UPF3A (Regulator of nonsense transcripts 3A), Homo sapiens [Q9H1J1]

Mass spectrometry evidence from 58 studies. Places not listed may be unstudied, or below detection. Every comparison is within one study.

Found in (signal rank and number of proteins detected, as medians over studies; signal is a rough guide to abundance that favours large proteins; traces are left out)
- HaCaT cells  rank 2100 of 6600 (1 study)
- HaCaT cells (Homo sapiens with Human alphaherpesvirus 1)  rank 2100 of 6600 (1 study)
- OCI-Ly1 cells  rank 3100 of 7900 (1 study)
- testis  rank 2800 of 5700 (1 study)
- mesenchymal stem cells  rank 3200 of 6300 (1 study)
- HFFF-TERT fibroblasts (Homo sapiens with Human betaherpesvirus 5)  rank 3600 of 7800 (1 study)
- HFFF2 cells (Homo sapiens with Human betaherpesvirus 5)  rank 3500 of 6800 (1 study)
- KBM-7 cells  rank 3800 of 7500 (1 study)
- HFFF2 cells  rank 3700 of 6700 (1 study)
- MM.1S cells  rank 4300 of 8300 (1 study)
- SW620 cells  rank 4300 of 7900 (1 study)
- K562 cells  rank 4000 of 6500 (2 studies, 2800 to 5300)
- induced pluripotent stem cells  rank 4400 of 7200 (1 study)
- embryoid bodies  rank 4400 of 7200 (1 study)
- fibroblasts  rank 4500 of 7300 (1 study)
- SEM cells  rank 4800 of 8100 (1 study)
- HEK293 cells  rank 5000 of 8700 (1 study)
- urothelial cells  rank 4700 of 7500 (1 study)
- U2OS cells  rank 5100 of 8700 (2 studies, 3900 to 6300)
- fibroblasts (Homo sapiens with Murine respirovirus)  rank 4700 of 7300 (1 study)
- IMR-90 cells  rank 5100 of 8800 (1 study)
- urothelial cells (Homo sapiens with BK polyomavirus)  rank 4800 of 7500 (1 study)
- T-ALL cells  rank 4800 of 7500 (1 study)
- Ramos cells  rank 4800 of 6800 (1 study)
- Flp-In T-REx 293 cells  rank 5300 of 8300 (1 study)
- NALM-6 cells  rank 5300 of 8100 (1 study)
- MCF7 and T47D cells  rank 5000 of 7400 (1 study)
- HFFF-TERT fibroblasts (Homo sapiens with human cytomegalovirus)  rank 5000 of 7300 (1 study)
- RC-K8 cells  rank 5200 of 7800 (1 study)
- mobilized peripheral blood CD34+ cells  rank 5400 of 8300 (1 study)
- HepG2 cells  rank 5400 of 8100 (2 studies, 5100 to 5800)
- renal proximal tubular epithelial cells  rank 5300 of 7500 (1 study)
- HT-29 cells  rank 5900 of 9400 (2 studies, 5100 to 6800)
- MDA-MB-231 cells  rank 6000 of 9300 (4 studies, 3900 to 6500)
- 1321N1 cells  rank 6900 of 11000 (1 study)
- NCI-H660 cells  rank 6500 of 9500 (1 study)
- iPSC-derived cardiomyocytes  rank 7600 of 11000 (1 study)
- LS180 cells  rank 7600 of 11000 (1 study)

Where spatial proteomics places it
- nucleus  U2OS cells, NCI-H1568 cells, NCI-H727 cells, Flp-In 293 cells

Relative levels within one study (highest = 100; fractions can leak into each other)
- haematopoietic and lymphoid cancer cell lines 100, large intestine cancer cell lines 70, breast cancer cell lines 62, lung cancer cell lines 59, down to thyroid cancer cells 30
- HCC1187 cells 100, SK-BR-3 cells 83, HCC1569 cells 75, HCC1937 cells 73, down to BT-549 cells 37
- T47D cells 100, HCC1419 cells 81, MDA-MB-157 cells 53, SUM149PT cells 49, down to BT-20 cells 31
- SUM185PE cells 100, HCC1937 cells 88, MDA-MB-468 cells 65, MDA-MB-231 cells 64, down to MDA-MB-453 cells 35
- MN-60 cells 100, TANOUE cells 88, P30-OHKUBO cells 81, BE-13 cells 78, down to MOLT-13 cells 21

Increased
- FLAG-UPF3A overexpression vs wild type — human HEK293 cells — quantified only in UPF3A overexpression (n=4)
- MG132 (from 2 h after infection) vs no MG132, in vaccinia virus infection at 12 h — human HFFF-TERT fibroblasts — 1.4-fold (n=3)
- venetoclax-azacitidine resistant subline vs parental — human HL-60 acute myeloid leukemia cells — 1.5-fold (n=4)
- elesclomol with CuCl2 vs vehicle (DMSO) — human HT-1080 fibrosarcoma cells — 1.4-fold (n=3)
- SW620 vs SW480 cells — human SW620 colorectal adenocarcinoma cells vs human SW480 colorectal adenocarcinoma cells — 2.6-fold (n=3)

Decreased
- bleomycin (60 ug/mL, 72 h) vs DMSO control — human A549 lung adenocarcinoma cells — 2.2-fold (n=5)
- EBV infection (2 days) vs uninfected — primary B cells isolated from human peripheral blood and cultured — 1.6-fold (n=3)
- EBV infection (4 days) vs uninfected — primary B cells isolated from human peripheral blood and cultured — 2.7-fold (n=3)
- EBV infection (7 days) vs uninfected — primary B cells isolated from human peripheral blood and cultured — 2.7-fold (n=3)
- EBV infection (14 days) vs uninfected — primary B cells isolated from human peripheral blood and cultured — 2.6-fold (n=3)
- EBV infection (28 days) vs uninfected — primary B cells isolated from human peripheral blood and cultured — 2.7-fold (n=3)
- embryoid body differentiation vs undifferentiated stem cells — embryoid bodies differentiated from human HS980 embryonic stem cells vs human HS980 embryonic stem cells — 1.4-fold (n=3)
- CB039 (24 h) vs DMSO — human HCT-116 colon cancer cells — 2.3-fold (n=4)
- MLN4924 vs DMSO in cysteine-free medium — human HEK293T cells — 1.5-fold (n=4)
- day 7 of neuronal induction vs undifferentiated iPSCs — human iPSC-derived cells carrying doxycycline-inducible NGN2, cultured feeder-free — quantified only in iPSC (n=3)
- day 14 of neuronal induction vs undifferentiated iPSCs — human iPSC-derived cells carrying doxycycline-inducible NGN2, cultured feeder-free — quantified only in iPSC (n=3)
- day 17 of differentiation vs day 0 — human induced pluripotent stem cells differentiated into keratinocytes in culture — 2.2-fold (n=5)
- ATP6V1E1 knockdown vs non-targeting control — lysosomes isolated by Lyso-IP from human K562 CRISPRi cells (total lysosomal extract) — 1.8-fold (n=3)
- long-term estrogen-deprived (LTED) vs parental, both serum-starved and unstimulated — human MCF7 breast cancer cells — 4.1-fold (n=3)
- tamoxifen-resistant (TAMR) vs parental, both serum-starved and unstimulated — human MCF7 breast cancer cells — 1.6-fold (n=3)
- long-term estrogen deprivation vs parental regular medium — human MCF7 breast cancer cells — 1.8-fold (n=3)
- differentiation for 10 days vs undifferentiated, wild type — human SH-SY5Y neuroblastoma cells — 1.9-fold (n=3)
- DON plus prostratin vs untreated — human U1 promonocytic cells latently infected with HIV-1 — 1.7-fold (n=3)
- DON plus prostratin vs untreated — human U937 promonocytic cells — 1.9-fold (n=3)

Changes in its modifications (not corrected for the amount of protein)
- S329 phosphorylation (Q9H1J1): 10% serum (10 min) vs untreated — human cardiac myocytes (HCM) in culture — 5-fold higher (n=4)
- S339 and/or S341 phosphorylation (Q9H1J1): 2 µM rosiglitazone vs solvent control — differentiated human SGBS adipocytes at day 12 — quantified only in solvent (n=4)